# rps-18, Small ribosomal subunit protein uS13, Caenorhabditis elegans

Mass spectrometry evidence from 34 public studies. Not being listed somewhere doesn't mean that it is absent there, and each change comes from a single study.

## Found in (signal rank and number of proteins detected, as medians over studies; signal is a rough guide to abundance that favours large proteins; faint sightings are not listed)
  adult worm	#10 of 2100 (1 study)
  gonad	#34 of 2500 (1 study)
  larva	#54 of 3300 (1 study)
  whole body	#54 of 3300 (8 studies, middle half 44 to 180)
  whole organism	#61 of 3800 (7 studies, 6 to 100)
  intestine	#53 of 2100 (1 study)
  L4 larva	#57 of 1700 (1 study)
  germline	#40 of 720 (1 study)
  embryo	#68 of 1900 (1 study)
  whole animal	#120 of 4700 (4 studies, 23 to 350)
  dauer larva	#150 of 3100 (1 study)
  young adult	#150 of 3000 (4 studies, 100 to 220)
  whole worm	#150 of 1400 (1 study)

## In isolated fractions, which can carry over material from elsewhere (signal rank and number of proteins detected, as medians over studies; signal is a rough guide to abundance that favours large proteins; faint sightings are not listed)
  whole animal, polysomes	#36 of 2900 (1 study)
  whole animal, insoluble fraction	#64 of 3900 (1 study)
  whole-animal lysate, insoluble fraction	#59 of 2700 (1 study)
  larva, soluble fraction	#78 of 790 (1 study)
  whole-animal lysate, soluble fraction	#180 of 4000 (1 study)

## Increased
  L3 larvae (exiting dauer) vs dauer larvae — whole daf-2(e1370) mutant Caenorhabditis elegans larvae — 2.8-fold (n=3)
  added Hsp16.2 vs no added chaperone — insoluble fraction of lysate from non-synchronized hsp-17 deletion Caenorhabditis elegans heated at 37 °C — 3.2-fold (n=4)

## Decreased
  adult day 10 vs adult day 1 — single whole adult Caenorhabditis elegans worms — 3.3-fold (n=10)
  adult day 5 vs adult day 1 — single whole adult Caenorhabditis elegans worms — 3.3-fold (n=11)
  UV-B (60 mJ/cm2, 6 h) vs mock treatment — whole L1 larvae of Caenorhabditis elegans (wild type N2) — 1.9-fold (n=5)
  UV-B (60 mJ/cm2, 6 h) vs mock treatment — whole L1 larvae of Caenorhabditis elegans lin-52(n771) mutants — 1.7-fold (n=5)
  day 5 vs day 1 of adulthood, wild type — whole adult C. elegans worms — 1.8-fold (n=4)
  day 15 vs day 1 of adulthood, wild type — whole adult C. elegans worms — 4.5-fold (n=4)
  adult day 12 vs adult day 2, both control RNAi — whole adult Caenorhabditis elegans worms fed E. coli HT115 — 2-fold (n=5)

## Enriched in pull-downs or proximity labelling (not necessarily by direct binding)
  TurboID::NPP-14 pull-down vs TurboID::PIE-1 3'UTR control — TurboID proximity-labelling pull-downs from adult Caenorhabditis elegans — 2.3-fold (n=3)